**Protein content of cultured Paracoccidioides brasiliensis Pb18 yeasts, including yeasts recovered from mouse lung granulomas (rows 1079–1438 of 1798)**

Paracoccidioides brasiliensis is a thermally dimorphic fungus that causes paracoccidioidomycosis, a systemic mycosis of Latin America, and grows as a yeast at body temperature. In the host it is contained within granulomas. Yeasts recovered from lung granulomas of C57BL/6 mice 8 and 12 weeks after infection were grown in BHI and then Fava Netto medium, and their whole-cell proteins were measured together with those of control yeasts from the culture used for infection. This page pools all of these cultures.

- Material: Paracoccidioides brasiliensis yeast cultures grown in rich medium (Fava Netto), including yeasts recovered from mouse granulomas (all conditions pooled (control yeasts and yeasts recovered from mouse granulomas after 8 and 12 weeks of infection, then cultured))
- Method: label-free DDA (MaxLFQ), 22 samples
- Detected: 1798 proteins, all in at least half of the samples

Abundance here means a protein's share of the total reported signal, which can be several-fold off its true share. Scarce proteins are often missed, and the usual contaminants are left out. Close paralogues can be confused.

PADG_06420 (Uncharacterized protein): 140 ppm, seen in 21 of 22; PADG_03076 (26S proteasome regulatory subunit RPN2): 140 ppm; PIM1 (Lon protease homolog, mitochondrial): 140 ppm; PADG_08116 (CHZ domain-containing protein): 140 ppm, seen in 16 of 22; KEX1 (Pheromone-processing carboxypeptidase KEX1): 140 ppm, seen in 17 of 22; PADG_04280 (PKS_ER domain-containing protein): 140 ppm, seen in 19 of 22; PADG_04442 (Uncharacterized protein): 140 ppm; PADG_07215 (SEC7 domain-containing protein): 140 ppm, seen in 17 of 22; LSM3 (U6 snRNA-associated Sm-like protein LSm3): 140 ppm, seen in 18 of 22; PADG_00561 (Galactokinase): 140 ppm, seen in 19 of 22; PADG_02562 (Methylenetetrahydrofolate dehydrogenase [NAD(+)]): 140 ppm, seen in 20 of 22; PADG_06130 (GCS light chain): 140 ppm; PADG_02939 (Choline/carnitine acyltransferase domain-containing protein): 140 ppm, seen in 21 of 22; PADG_04499 (Protein ecm33): 140 ppm, seen in 18 of 22; PADG_08109 (Autophagy-related protein): 140 ppm, seen in 19 of 22; PADG_06755 (Ketoreductase domain-containing protein): 140 ppm, seen in 20 of 22; PADG_08406 (O-acetylhomoserine (Thiol)-lyase): 140 ppm, seen in 19 of 22; PADG_02183 (Nudix hydrolase domain-containing protein): 140 ppm, seen in 21 of 22; PADG_08649 (Fe-ADH domain-containing protein): 140 ppm; PADG_00463 (DUF833 domain-containing protein): 140 ppm, seen in 20 of 22; PADG_04880 (Mitogen-activated protein kinase): 130 ppm, seen in 21 of 22; PADG_07304 (AMP-binding enzyme): 130 ppm, seen in 19 of 22; PADG_05888 (Aspartokinase): 130 ppm, seen in 19 of 22; PADG_01021 (ADF-H domain-containing protein): 130 ppm, seen in 19 of 22; PADG_03147 (Pre-mRNA-processing factor 39): 130 ppm; PADG_05230 (HAM1-like N-terminal domain-containing protein): 130 ppm, seen in 20 of 22; PADG_05043 (Uncharacterized protein): 130 ppm, seen in 20 of 22; PADG_05191 (5-oxoprolinase (ATP-hydrolysing)): 130 ppm, seen in 21 of 22; PADG_05704 (TIP120 domain-containing protein): 130 ppm; PADG_06777 (Protein CASP): 130 ppm.
PADG_04246 (Vacuolar import and degradation protein 27): 130 ppm, seen in 21 of 22; PADG_03949 (Orotate phosphoribosyltransferase): 130 ppm, seen in 19 of 22; PADG_03637 (CMGC/CDK/CDC2 protein kinase): 130 ppm, seen in 20 of 22; PADG_01499 (Adenosinetriphosphatase): 130 ppm, seen in 18 of 22; PADG_06248 (Vacuolar protein sorting-associated protein 45): 130 ppm, seen in 21 of 22; PADG_07102 (Structural maintenance of chromosomes protein): 130 ppm, seen in 20 of 22; PADG_11533 (E3 ubiquitin-protein ligase): 130 ppm, seen in 21 of 22; PADG_07488 (Uncharacterized protein): 130 ppm; PADG_06352 (Calcium-binding protein NCS-1): 130 ppm, seen in 14 of 22; PADG_05337 (Glutamate-5-semialdehyde dehydrogenase): 130 ppm; PADG_01359 (Dihydroorotate dehydrogenase catalytic domain-containing protein): 130 ppm; PADG_05951 (Aldose 1-epimerase): 130 ppm, seen in 17 of 22; PADG_03878 (NADH-ubiquinone oxidoreductase 19.3 kDa subunit, mitochondrial): 130 ppm, seen in 19 of 22; PADG_08300 (Ornithine transcarbamylase): 130 ppm, seen in 20 of 22; PADG_06698 (Amidase): 130 ppm, seen in 21 of 22; PADG_01516 (HAD hydrolase, family IA): 130 ppm, seen in 19 of 22; PADG_11733 (Glycolate oxidase, subunit GlcD): 130 ppm, seen in 21 of 22; SHO1 (High osmolarity signaling protein SHO1): 130 ppm; PADG_12276 (Ubiquitin interaction motif protein): 130 ppm, seen in 21 of 22; PADG_07452 (SGT1 and CS domain-containing protein): 130 ppm, seen in 13 of 22; PADG_04972 (Uncharacterized protein): 130 ppm, seen in 20 of 22; PADG_01892 (Pre-mRNA-processing protein prp40): 130 ppm, seen in 21 of 22; PADG_04721 (Amidophosphoribosyltransferase): 130 ppm; PADG_03403 (Aldedh domain-containing protein): 130 ppm; PADG_07470 (Succinate dehydrogenase, cytochrome b556 subunit): 130 ppm, seen in 20 of 22; DAPB (Probable dipeptidyl-aminopeptidase B): 130 ppm, seen in 18 of 22; PADG_02899 (RRM domain-containing protein): 130 ppm, seen in 19 of 22; CLU1 (Clustered mitochondria protein homolog): 130 ppm, seen in 21 of 22; PADG_02021 (CID domain-containing protein): 130 ppm, seen in 18 of 22; PADG_08092 (Alpha-aminoadipate reductase): 130 ppm.
PADG_04966 (Phosducin domain-containing protein): 130 ppm, seen in 19 of 22; PADG_01678 (Peptidase S59 domain-containing protein): 130 ppm; PADG_07565 (Uncharacterized protein): 130 ppm, seen in 17 of 22; PADG_06486 (General negative regulator of transcription subunit): 130 ppm, seen in 21 of 22; PADG_00168 (CMGC/SRPK protein kinase): 130 ppm, seen in 21 of 22; PADG_04076 (Proteasome subunit beta): 130 ppm, seen in 21 of 22; PADG_06155 (Palmitoyl-protein hydrolase 1): 130 ppm, seen in 19 of 22; PADG_03499 (NADH dehydrogenase [ubiquinone] 1 beta subcomplex subunit 7): 130 ppm, seen in 16 of 22; PADG_05420 (PAT1 domain-containing protein): 130 ppm; PADG_08078 (D-xylose reductase): 130 ppm, seen in 18 of 22; PADG_11977 (Ribokinase): 120 ppm, seen in 19 of 22; PADG_04464 (CK1/CK1/CK1-G protein kinase): 120 ppm, seen in 21 of 22; PADG_07970 (Dihydroorotase): 120 ppm; PADG_02709 (Uncharacterized protein): 120 ppm, seen in 18 of 22; PADG_00141 (Ribulose-phosphate 3-epimerase): 120 ppm, seen in 18 of 22; PADG_03074 (Transcription elongation factor SPT5): 120 ppm; PADG_07979 (Chitin biosynthesis protein CHS5): 120 ppm, seen in 20 of 22; PADG_03067 (Peptide hydrolase): 120 ppm, seen in 21 of 22; PADG_06332 (Pro-apoptotic serine protease NMA111): 120 ppm, seen in 21 of 22; PADG_00539 (Cytochrome b5 heme-binding domain-containing protein): 120 ppm, seen in 20 of 22; PADG_02050 (Epimerase domain-containing protein): 120 ppm, seen in 20 of 22; PADG_03124 (MFS domain-containing protein): 120 ppm, seen in 18 of 22; PADG_07022 (BZIP domain-containing protein): 120 ppm, seen in 15 of 22; PADG_01365 (Thioredoxin domain-containing protein): 120 ppm; PADG_04286 (NADH dehydrogenase (Ubiquinone) 1 beta subcomplex 8): 120 ppm, seen in 20 of 22; PADG_01036 (L-type lectin-like domain-containing protein): 120 ppm, seen in 21 of 22; PADG_01285 (Uncharacterized protein): 120 ppm, seen in 18 of 22; PADG_01141 (Uncharacterized protein): 120 ppm, seen in 21 of 22; PADG_12261 (Ubiquitinyl hydrolase 1): 120 ppm, seen in 21 of 22; PADG_03475 (ADP-ribosylation factor 6): 120 ppm, seen in 19 of 22.
PADG_08672 (SH3 domain-containing protein): 120 ppm, seen in 19 of 22; PADG_06666 (RRM domain-containing protein): 120 ppm, seen in 20 of 22; PADG_05327 (Biotin carboxylase): 120 ppm; PADG_06201 (Uncharacterized protein): 120 ppm, seen in 19 of 22; PADG_05621 (Guanine nucleotide-binding protein subunit beta): 120 ppm, seen in 19 of 22; PADG_06817 (J domain-containing protein): 120 ppm, seen in 21 of 22; PADG_02376 (Importin N-terminal domain-containing protein): 120 ppm, seen in 20 of 22; PADG_07856 (SRP40_C domain-containing protein): 120 ppm, seen in 19 of 22; PADG_04981 (Nucleoporin NUP49/NSP49): 120 ppm, seen in 20 of 22; PADG_07836 (PKS_ER domain-containing protein): 120 ppm, seen in 17 of 22; DRE2 (Fe-S cluster assembly protein DRE2): 120 ppm, seen in 20 of 22; PADG_07699 (S-formylglutathione hydrolase): 120 ppm; PADG_04877 (PCI domain-containing protein): 120 ppm, seen in 21 of 22; PADG_05196 (1-acyl-sn-glycerol-3-phosphate acyltransferase): 120 ppm, seen in 20 of 22; PADG_04973 (Proteasome inhibitor PI31 subunit): 120 ppm, seen in 20 of 22; PADG_12145 (Uracil-regulated protein 1): 120 ppm, seen in 21 of 22; PADG_11835 (TOG domain-containing protein): 120 ppm, seen in 21 of 22; PADG_01184 (Rho-GAP domain-containing protein): 110 ppm, seen in 21 of 22; PADG_03698 (Mago-bind domain-containing protein): 110 ppm, seen in 19 of 22; PADG_02747 (Dephospho-CoA kinase): 110 ppm, seen in 18 of 22; PADG_03891 (FCP1 homology domain-containing protein): 110 ppm, seen in 16 of 22; PADG_06353 (Transmembrane 9 superfamily member): 110 ppm, seen in 17 of 22; PADG_08634 (Bud emergence protein 1): 110 ppm, seen in 21 of 22; PADG_06905 (Vacuolar protein 8): 110 ppm, seen in 21 of 22; PADG_07152 (L-type lectin-like domain-containing protein): 110 ppm, seen in 21 of 22; PADG_00471 (glycogenin glucosyltransferase): 110 ppm, seen in 17 of 22; PADG_00481 (MRH domain-containing protein): 110 ppm, seen in 18 of 22; PADG_01622 (sphinganine-1-phosphate aldolase): 110 ppm, seen in 17 of 22; PADG_06262 (Uncharacterized protein): 110 ppm; PADG_07339 (zf-C3H1 domain-containing protein): 110 ppm, seen in 16 of 22.
PADG_04493 (SUMO-conjugating enzyme ubc9): 110 ppm, seen in 16 of 22; PADG_03886 (Clavaminate synthase-like protein): 110 ppm, seen in 19 of 22; PADG_06311 (Uncharacterized protein): 110 ppm, seen in 19 of 22; PADG_01025 (Sacchrp_dh_NADP domain-containing protein): 110 ppm, seen in 18 of 22; PADG_06765 (PKS_ER domain-containing protein): 110 ppm, seen in 19 of 22; PADG_04027 (Endoplasmic reticulum-Golgi intermediate compartment protein): 110 ppm, seen in 16 of 22; CNB (Calcineurin B): 110 ppm, seen in 12 of 22; PADG_00126 (TauD/TfdA-like domain-containing protein): 110 ppm; PADG_01919 (Glycerol-3-phosphate phosphatase): 110 ppm, seen in 19 of 22; PADG_03816 (RRM domain-containing protein): 110 ppm, seen in 19 of 22; PADG_02340 (Methionyl-tRNA synthetase): 110 ppm, seen in 19 of 22; PADG_05739 (BSD domain-containing protein): 110 ppm, seen in 20 of 22; PADG_01424 (IU_nuc_hydro domain-containing protein): 110 ppm, seen in 21 of 22; PADG_07104 (NADH-cytochrome b5 reductase): 110 ppm, seen in 20 of 22; PADG_05643 (Ribonucleoside-diphosphate reductase small chain): 110 ppm, seen in 20 of 22; PADG_01913 (Golgi SNAP receptor complex member 1): 110 ppm, seen in 21 of 22; PADG_00262 (Inositol-1-monophosphatase): 110 ppm, seen in 19 of 22; PADG_06583 (TRUD domain-containing protein): 110 ppm, seen in 19 of 22; PADG_00240 (SNF7 family protein Fti1/Did2): 110 ppm, seen in 18 of 22; SEY1 (Protein SEY1): 110 ppm, seen in 21 of 22; PADG_02448 (ATP-dependent (S)-NAD(P)H-hydrate dehydratase): 110 ppm; PADG_05850 (Non-specific serine/threonine protein kinase): 110 ppm, seen in 19 of 22; PADG_02079 (Chitin synthase export chaperone): 110 ppm, seen in 12 of 22; PADG_11487 (TIGR00267 family protein): 110 ppm, seen in 17 of 22; PADG_03871 (Urea amidohydrolase): 110 ppm; PADG_05381 (RRM domain-containing protein): 110 ppm, seen in 20 of 22; PADG_02207 (Ribosome-interacting GTPase 2): 110 ppm, seen in 20 of 22; PADG_07911 (Chitin synthase): 110 ppm, seen in 21 of 22; PADG_03481 (DNA replication licensing factor MCM2): 110 ppm, seen in 19 of 22; PADG_03459 (RPA_C domain-containing protein): 110 ppm, seen in 20 of 22.
PADG_04369 (Splicing factor U2AF 23 kDa subunit): 110 ppm, seen in 20 of 22; PADG_05967 (Letm1 RBD domain-containing protein): 110 ppm, seen in 19 of 22; PADG_04925 (alpha-1,2-Mannosidase): 110 ppm, seen in 21 of 22; PADG_04522 (Homoserine kinase): 110 ppm, seen in 21 of 22; PADG_05827 (Arginine biosynthesis bifunctional protein ArgJ, mitochondrial): 110 ppm; PADG_04900 (Trehalose-6-phosphate synthase): 110 ppm, seen in 20 of 22; PADG_02475 (Actin cytoskeleton-regulatory complex protein SLA1): 110 ppm; PADG_00386 (Phospho-2-dehydro-3-deoxyheptonate aldolase): 110 ppm, seen in 19 of 22; PADG_04215 (Altered inheritance of mitochondria protein 24, mitochondrial): 110 ppm, seen in 18 of 22; PADG_11766 (Alkaline phosphatase): 110 ppm, seen in 21 of 22; PADG_00085 (C2H2-type domain-containing protein): 110 ppm; MEF1 (Elongation factor G, mitochondrial): 110 ppm, seen in 21 of 22; PADG_07156 (Histone acetyltransferase type B catalytic subunit): 100 ppm; PADG_00222 (DAO domain-containing protein): 100 ppm, seen in 21 of 22; PADG_08604 (ATP phosphoribosyltransferase): 100 ppm, seen in 21 of 22; PADG_02596 (HDAC_interact domain-containing protein): 100 ppm, seen in 21 of 22; PADG_11857 (Anaphase-promoting complex subunit 4 WD40 domain-containing protein): 100 ppm, seen in 21 of 22; PADG_00666 (CSC1/OSCA1-like 7TM region domain-containing protein): 100 ppm, seen in 19 of 22; PADG_02575 (Carrier domain-containing protein): 100 ppm, seen in 21 of 22; PADG_01495 (Aldehyde dehydrogenase): 100 ppm, seen in 21 of 22; PADG_12430 (AMP-binding domain-containing protein): 100 ppm, seen in 21 of 22; PADG_06164 (Cation-transporting ATPase): 100 ppm, seen in 20 of 22; PADG_02880 (Non-specific serine/threonine protein kinase): 100 ppm, seen in 21 of 22; PADG_06622 (Peroxin-22-like protein Pex22-like-Penicillium chrysogenum): 100 ppm; PADG_11820 (DAO domain-containing protein): 100 ppm, seen in 21 of 22; PADG_04970 (CK1/CK1/CK1-D protein kinase): 100 ppm, seen in 20 of 22; PADG_04899 (Lactamase-like protein nscB): 100 ppm, seen in 21 of 22; PADG_00467 (EF-hand domain-containing protein): 100 ppm, seen in 13 of 22; PADG_02431 (Translocation protein sec66): 100 ppm, seen in 19 of 22; PADG_01850 (Translation machinery-associated protein 20): 100 ppm, seen in 19 of 22.
PADG_11417 (Guanylate kinase): 100 ppm, seen in 17 of 22; PADG_12250 (Protein-serine/threonine kinase): 100 ppm, seen in 21 of 22; PADG_00552 (Vacuolar protein sorting-associated protein 35): 100 ppm, seen in 17 of 22; PADG_04436 (RRM domain-containing protein): 100 ppm, seen in 19 of 22; PADG_04685 (Uncharacterized protein): 100 ppm, seen in 21 of 22; PADG_03564 (Vacuolar protein sorting-associated protein 27): 100 ppm; PADG_07917 (Uncharacterized protein): 100 ppm, seen in 19 of 22; PADG_04343 (Short chain dehydrogenase/reductase): 100 ppm, seen in 21 of 22; PADG_02874 (Protein mago nashi): 100 ppm, seen in 18 of 22; PADG_06910 (Enhancer of mRNA-decapping protein 3): 100 ppm; PADG_06375 (UBC core domain-containing protein): 100 ppm, seen in 13 of 22; PADG_00312 (Cytochrome c heme lyase): 100 ppm, seen in 20 of 22; PADG_01400 (Superoxide dismutase 1 copper chaperone): 99 ppm, seen in 21 of 22; PADG_00841 (Histidinol-phosphate transaminase): 99 ppm, seen in 20 of 22; PADG_07629 (C2H2-type domain-containing protein): 99 ppm, seen in 16 of 22; PADG_01727 (UCR_hinge domain-containing protein): 99 ppm, seen in 12 of 22; PADG_03785 (ATP phosphoribosyltransferase): 99 ppm, seen in 18 of 22; PADG_05919 (Uncharacterized protein): 98 ppm, seen in 14 of 22; PADG_06319 (Glutamate decarboxylase): 98 ppm, seen in 18 of 22; PADG_01150 (NMO domain-containing protein): 98 ppm, seen in 17 of 22; PADG_05660 (Cytochrome P450 55A3): 98 ppm, seen in 16 of 22; PADG_07330 (ThiF domain-containing protein): 98 ppm, seen in 18 of 22; PADG_11423 (Insulysin): 98 ppm, seen in 21 of 22; PADG_04835 (TPR_MLP1_2 domain-containing protein): 98 ppm, seen in 19 of 22; cprA (NADPH--cytochrome P450 reductase): 98 ppm, seen in 21 of 22; PADG_06329 (TPR_REGION domain-containing protein): 98 ppm, seen in 17 of 22; PADG_02413 (Inorganic phosphate transport PHO88): 98 ppm, seen in 17 of 22; PADG_01296 (Methionine aminopeptidase): 97 ppm, seen in 21 of 22; PADG_02783 (HTH La-type RNA-binding domain-containing protein): 97 ppm, seen in 21 of 22; PADG_03486 (Uracil catabolism protein 4): 96 ppm, seen in 20 of 22.
PADG_05071 (Aspartate carbamoyltransferase): 96 ppm, seen in 21 of 22; PADG_03278 (Inositol-3-phosphate synthase): 96 ppm, seen in 17 of 22; PADG_07321 (Rho1 guanine nucleotide exchange factor 1): 96 ppm, seen in 20 of 22; PADG_03661 (AA_permease domain-containing protein): 96 ppm, seen in 12 of 22; PADG_03998 (Diacylglycerol O-acyltransferase): 96 ppm, seen in 19 of 22; PADG_02653 (Arf-GAP domain-containing protein): 96 ppm, seen in 20 of 22; LSM8 (U6 snRNA-associated Sm-like protein LSm8): 95 ppm; PADG_02724 (Asparagine-rich protein): 95 ppm, seen in 20 of 22; PADG_05686 (WD_REPEATS_REGION domain-containing protein): 95 ppm, seen in 18 of 22; PADG_04764 (Protein transport protein SEC22): 95 ppm, seen in 20 of 22; PADG_11527 (AB hydrolase-1 domain-containing protein): 94 ppm, seen in 11 of 22; PADG_07269 (Phenylacetate 2-hydroxylase): 94 ppm, seen in 19 of 22; PADG_12151 (Sideroflexin): 94 ppm, seen in 20 of 22; PADG_05401 (PI-PLC Y-box domain-containing protein): 94 ppm; PADG_08705 (Transcription factor BYE1): 94 ppm; PADG_02658 (NAD(P)-bd_dom domain-containing protein): 94 ppm, seen in 18 of 22; PADG_08343 (Mitochondrial thiamine pyrophosphate carrier 1): 94 ppm, seen in 18 of 22; PADG_01869 (Uncharacterized protein): 93 ppm, seen in 14 of 22; PADG_06029 (TFIID_20kDa domain-containing protein): 93 ppm, seen in 15 of 22; PADG_05229 (Chaperone DnaJ): 93 ppm; PADG_01044 (DNA polymerase delta subunit 3): 93 ppm, seen in 18 of 22; PADG_05937 (Chitin synthase activator): 93 ppm, seen in 21 of 22; PADG_06763 (Septum formation protein Maf): 93 ppm, seen in 18 of 22; PADG_00501 (J domain-containing protein): 93 ppm, seen in 20 of 22; PADG_03284 (High osmolarity signaling protein SHO1): 93 ppm, seen in 18 of 22; PADG_01788 (Uncharacterized protein): 93 ppm, seen in 17 of 22; PADG_02405 (RNA-binding protein PIN4): 93 ppm, seen in 19 of 22; PADG_08231 (VHS domain-containing protein): 92 ppm, seen in 20 of 22; PADG_08020 (CSC1/OSCA1-like 7TM region domain-containing protein): 92 ppm, seen in 20 of 22; PADG_07913 (Chitin synthase): 92 ppm, seen in 20 of 22.
PADG_00968 (Mitochondrial protein Fmp25): 92 ppm, seen in 19 of 22; PADG_00331 (Uricase): 92 ppm, seen in 20 of 22; PADG_11728 (AP complex subunit beta): 92 ppm, seen in 20 of 22; PADG_03268 (Aldo_ket_red domain-containing protein): 92 ppm, seen in 21 of 22; PADG_00291 (RCC1-like domain-containing protein): 92 ppm, seen in 21 of 22; PADG_01246 (CUE domain-containing protein): 91 ppm, seen in 18 of 22; PADG_01322 (CDC73_C domain-containing protein): 91 ppm, seen in 18 of 22; PADG_00060 (MGS207 protein): 91 ppm, seen in 18 of 22; PADG_04174 (Large ribosomal subunit protein mL53): 91 ppm, seen in 16 of 22; PADG_05107 (Vesicle-fusing ATPase): 90 ppm, seen in 19 of 22; PADG_05225 (Orotidine 5-phosphate decarboxylase): 90 ppm, seen in 18 of 22; PADG_08603 (Protein sym1): 90 ppm, seen in 16 of 22; PADG_06879 (CRAL-TRIO domain-containing protein): 90 ppm, seen in 18 of 22; PADG_08225 (Protein SDS23): 89 ppm, seen in 16 of 22; PADG_00848 (DNA-directed RNA polymerases I, II, and III subunit RPABC1): 89 ppm, seen in 17 of 22; PADG_03538 (Tudor domain-containing protein): 89 ppm, seen in 21 of 22; PADG_00023 (Translation machinery-associated protein 22): 89 ppm, seen in 15 of 22; PADG_04774 (Enoyl-CoA hydratase): 89 ppm, seen in 19 of 22; PADG_11664 (DNA helicase): 89 ppm, seen in 20 of 22; PADG_00188 (Endoplasmic reticulum junction formation protein lunapark): 89 ppm, seen in 20 of 22; PADG_07901 (DNA helicase): 89 ppm, seen in 21 of 22; PADG_01659 (Uncharacterized protein): 89 ppm, seen in 19 of 22; PADG_02211 (Sugar phosphate phosphatase): 88 ppm, seen in 16 of 22; PADG_05468 (U2 small nuclear ribonucleoprotein A): 88 ppm, seen in 19 of 22; PADG_11060 (GRIP domain-containing protein): 88 ppm, seen in 19 of 22; PADG_02378 (Mannose-1-phosphate guanylyltransferase): 88 ppm, seen in 20 of 22; FEN1 (Flap endonuclease 1): 87 ppm, seen in 18 of 22; PADG_01933 (V-type proton ATPase subunit H): 87 ppm, seen in 21 of 22; PADG_06128 (M protein repeat protein): 87 ppm, seen in 20 of 22; PADG_00421 (Uncharacterized protein): 87 ppm, seen in 14 of 22.
PADG_07356 (Woronin body major protein): 87 ppm, seen in 18 of 22; PADG_01652 (HECT-type E3 ubiquitin transferase): 87 ppm, seen in 19 of 22; PADG_05149 (Mitochondrial genome maintenance protein Mgr2): 86 ppm, seen in 13 of 22; PADG_05399 (Pre-mRNA-splicing factor cef1): 86 ppm, seen in 20 of 22; PADG_04039 (Protein vts1): 86 ppm, seen in 14 of 22; PADG_08236 (Metacaspase-1): 86 ppm, seen in 18 of 22; PADG_04511 (RlpA-like protein double-psi beta-barrel domain-containing protein): 86 ppm, seen in 13 of 22; PADG_06734 (U6 snRNA-associated Sm-like protein LSm6): 86 ppm, seen in 15 of 22; PADG_03324 (Mitochondrial thiamine pyrophosphate carrier 1): 84 ppm, seen in 20 of 22; PADG_06901 (Pre-mRNA-processing factor 19): 84 ppm, seen in 17 of 22; PADG_01784 (AGC/NDR/NDR protein kinase): 84 ppm, seen in 19 of 22; PADG_00906 (Allantoicase): 84 ppm, seen in 15 of 22; PADG_02082 (Delta(24(24(1)))-sterol reductase): 84 ppm, seen in 15 of 22; PADG_02257 (BAR domain-containing protein): 84 ppm, seen in 20 of 22; PADG_08453 (Large ribosomal subunit protein uL6 alpha-beta domain-containing protein): 84 ppm, seen in 17 of 22; PADG_01785 (Mitochondrial import inner membrane translocase subunit TIM54): 83 ppm, seen in 20 of 22; PADG_05473 (DUF775 domain-containing protein): 83 ppm, seen in 17 of 22; PADG_04313 (Peptidyl-prolyl cis-trans isomerase): 83 ppm, seen in 15 of 22; PADG_07079 (SUN domain-containing protein): 83 ppm, seen in 16 of 22; PADG_03728 (NUP214 domain-containing protein): 83 ppm, seen in 21 of 22; PADG_00619 (BZIP domain-containing protein): 83 ppm, seen in 11 of 22; PADG_06385 (Kinesin-like protein): 83 ppm, seen in 20 of 22; PADG_03175 (V-type proton ATPase subunit F): 83 ppm, seen in 14 of 22; PADG_07454 (Phospholipid scramblase): 83 ppm, seen in 16 of 22; PADG_03021 (Class I unconventional myosin): 83 ppm, seen in 20 of 22; PADG_03425 (Importin N-terminal domain-containing protein): 82 ppm, seen in 18 of 22; PADG_03727 (Proteasome endopeptidase complex): 82 ppm, seen in 17 of 22; PADG_06180 (MIF4G domain-containing protein): 82 ppm; PADG_03991 (ER membrane protein complex subunit 2): 82 ppm, seen in 20 of 22; PADG_05916 (Nucleoporin Pom152): 82 ppm, seen in 16 of 22.
PADG_04189 (DUF1708 domain-containing protein): 82 ppm, seen in 19 of 22; PADG_03749 (Acylphosphatase): 82 ppm, seen in 13 of 22; PADG_04423 (Uncharacterized protein): 82 ppm, seen in 18 of 22; PADG_12274 (NAD(P)H-hydrate epimerase): 82 ppm, seen in 14 of 22; PADG_07281 (Guanine nucleotide-binding protein subunit alpha): 81 ppm, seen in 15 of 22; PADG_04646 (Uncharacterized protein): 81 ppm, seen in 17 of 22; PADG_07217 (Ribose-phosphate diphosphokinase): 81 ppm, seen in 20 of 22; PADG_06861 (SsDNA binding protein Ssb3): 81 ppm, seen in 14 of 22; PADG_05849 (Guanine nucleotide-exchange factor SEC12): 81 ppm, seen in 20 of 22; PADG_06526 (RNase III domain-containing protein): 81 ppm, seen in 21 of 22; PADG_08334 (Short chain dehydrogenase/reductase): 81 ppm, seen in 16 of 22; TRM5 (tRNA (guanine(37)-N1)-methyltransferase): 81 ppm, seen in 20 of 22; PADG_01635 (Rab-GAP TBC domain-containing protein): 81 ppm, seen in 19 of 22; PADG_02659 (THO complex subunit 2): 80 ppm, seen in 21 of 22; PADG_07748 (Very-long-chain 3-oxoacyl-CoA reductase): 80 ppm, seen in 21 of 22; PADG_06168 (ADP-ribose 1-phosphate phosphatase): 80 ppm, seen in 16 of 22; PADG_00621 (Hydroxyisourate hydrolase): 80 ppm, seen in 16 of 22; PADG_06834 (2-isopropylmalate synthase): 80 ppm, seen in 19 of 22; PADG_11302 (Velvet domain-containing protein): 80 ppm, seen in 20 of 22; PADG_11955 (Nudix hydrolase domain-containing protein): 80 ppm, seen in 15 of 22; PADG_07140 (HMG box domain-containing protein): 79 ppm, seen in 18 of 22; PADG_05775 (DNA helicase): 79 ppm, seen in 20 of 22; PADG_05433 (pyridoxal 5'-phosphate synthase): 79 ppm, seen in 14 of 22; PADG_02346 (mRNA stability protein): 79 ppm, seen in 15 of 22; PADG_03047 (Threonine dehydratase): 79 ppm, seen in 20 of 22; PADG_08466 (Homogentisate 1,2-dioxygenase): 78 ppm; PADG_01789 (Anthranilate phosphoribosyltransferase): 78 ppm, seen in 17 of 22; PADG_04686 (Gln-synt_C domain-containing protein): 78 ppm, seen in 16 of 22; PADG_08566 (Mitochondrial outer membrane transport complex Sam37/metaxin N-terminal domain-containing protein): 78 ppm, seen in 14 of 22; PADG_08066 (Purine nucleoside phosphorylase): 78 ppm, seen in 19 of 22.
PADG_06054 (2-deoxy-D-ribose 5-phosphate aldolase): 78 ppm, seen in 18 of 22; PADG_02388 (Ubiquitin-like domain-containing protein): 78 ppm, seen in 13 of 22; PADG_05097 (Cytochrome c oxidase assembly protein COX20, mitochondrial): 77 ppm, seen in 17 of 22; PADG_03983 (6,7-dimethyl-8-ribityllumazine synthase): 77 ppm, seen in 14 of 22; PADG_04218 (SH3 domain-containing protein): 77 ppm, seen in 18 of 22; PADG_06113 (NADH:ubiquinone oxidoreductase intermediate-associated protein 30 domain-containing protein): 77 ppm, seen in 16 of 22; PADG_07528 (Methylenetetrahydrofolate reductase): 77 ppm, seen in 19 of 22; PADG_01536 (Glutamine synthetase): 77 ppm, seen in 18 of 22; PADG_06301 (Imidazoleglycerol-phosphate dehydratase): 76 ppm, seen in 17 of 22; PADG_04862 (L51_S25_CI-B8 domain-containing protein): 76 ppm, seen in 18 of 22; PADG_03148 (RNA helicase): 76 ppm, seen in 18 of 22; PADG_06528 (PSP domain-containing protein): 76 ppm, seen in 18 of 22; PADG_12478 (ENTH domain-containing protein): 76 ppm, seen in 14 of 22; PADG_07859 (SH3 domain-containing protein): 76 ppm, seen in 19 of 22; PADG_00016 (dynamin GTPase): 76 ppm, seen in 21 of 22; PADG_01786 (N-terminal acetyltransferase A complex subunit nat1): 75 ppm, seen in 21 of 22; PADG_02123 (Aldo_ket_red domain-containing protein): 75 ppm, seen in 19 of 22; PADG_05744 (Mannosyltransferase): 75 ppm, seen in 19 of 22; PADG_08124 (C3H1-type domain-containing protein): 75 ppm, seen in 17 of 22; PADG_08069 (FACT complex subunit): 75 ppm, seen in 21 of 22; PADG_04356 (Cystathionine beta-lyase): 75 ppm, seen in 19 of 22; PADG_03214 (Small nuclear ribonucleoprotein E): 75 ppm, seen in 15 of 22; PADG_11375 (Gamma-tubulin): 75 ppm, seen in 19 of 22; PADG_00402 (Aldedh domain-containing protein): 75 ppm, seen in 20 of 22; PADG_07579 (Histidine kinase): 74 ppm, seen in 13 of 22; PADG_08457 (Biotin synthase): 74 ppm, seen in 18 of 22; PADG_05005 (Ubiquitin-activating enzyme E1-like): 74 ppm, seen in 16 of 22; PADG_03631 (Phosphoglycerate mutase): 74 ppm, seen in 19 of 22; PADG_02263 (1-(5-phosphoribosyl)-5-[(5-phosphoribosylamino)methylideneamino] imidazole-4-carboxamide isomerase): 74 ppm, seen in 18 of 22; PADG_02094 (Chromosome transmission fidelity protein 4): 73 ppm, seen in 17 of 22.